Rho GTPase activating protein 35 (ARHGAP35), Bos taurus

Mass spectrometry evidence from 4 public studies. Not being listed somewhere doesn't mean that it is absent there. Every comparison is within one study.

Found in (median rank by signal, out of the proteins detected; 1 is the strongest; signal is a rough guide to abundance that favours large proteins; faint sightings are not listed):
• arcuate nucleus  #1000 of 4300 (1 study)
• kidney  #2300 of 5200 (1 study)
• MDBK cells  #2000 of 3100 (1 study)
• MDBK cells (Bos taurus with Caprine alphaherpesvirus 1)  #2000 of 3100 (1 study)
• myoblasts  #2600 of 4800 (1 study)